**Polar metabolites in whole adult worker honey bees (Apis mellifera) on a control diet**

Newly emerged worker honey bees from several colonies were mixed, caged, and given a gut microbiome by feeding them a slurry of forager abdomens. They were then kept for four days on sucrose syrup and pollen patties with no added selenium or cadmium. Whole bees were freeze-dried and extracted, and a predefined panel of small polar compounds was measured by targeted hydrophilic-interaction LC-MS in positive mode. This group serves as the untreated reference for bees fed selenate or cadmium.

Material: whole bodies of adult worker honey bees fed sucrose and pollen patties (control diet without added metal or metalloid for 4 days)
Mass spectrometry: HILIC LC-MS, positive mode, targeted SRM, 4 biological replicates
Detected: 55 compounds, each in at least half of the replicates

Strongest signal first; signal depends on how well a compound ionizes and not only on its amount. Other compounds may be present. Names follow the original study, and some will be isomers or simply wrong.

Proline; Choline; Phosphocholine; Glutamine; Betaine; Phenylalanine; Hypoxanthine; Trimethyllysine; Arginine; 4-Hydroxyproline; Adenine; N-Acetylputrescine; Dimethylarginine; Trigonelline; 4-Guanidinobutyric acid; Isoleucine; 1-Methylhistidine; Pipecolic acid; 5-Aminovaleric acid.
Tryptophan; Guanine; AMP; Valine; 3-Ureidopropionic acid; Tyrosine; Methionine; Glutamic acid; 3-Methylhistidine; Threonine; N-Acetyllysine; Carnitine; N-Acetylglutamic acid; GABA; Lysine; Acetylcholine; CAR 2:0; S-Adenosylmethionine; N-Acetylphenylalanine.
Alanine; beta-Alanine; Ornithine; Serine; Guanosine; Citrulline; Glutathione; Kynurenine; Tyramine; NAD+; N-Methylglutamic acid; N-Acetyltryptophan; Thiamine; Carnosine; S-Adenosylhomocysteine; CDP-choline; FAD.

Proline leads by a wide margin, fitting its known role as an abundant hemolymph amino acid and flight-muscle fuel in bees. Choline, phosphocholine and glutamine follow. Trigonelline, a plant alkaloid, most likely comes from the plant-based diet. Each compound ionizes and fragments differently in targeted assays, so comparisons of signal between different compounds are only approximate.